== Arachidonate 5-lipoxygenase (MGAL_10B085277) in Mytilus galloprovincialis ==

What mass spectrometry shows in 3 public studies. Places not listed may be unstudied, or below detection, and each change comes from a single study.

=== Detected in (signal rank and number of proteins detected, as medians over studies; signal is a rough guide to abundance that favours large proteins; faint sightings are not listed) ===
- hemocytes  #170 of 1100 (1 study)
- gill  #1100 of 3600 (1 study)
- oocytes  #1800 of 2700 (1 study)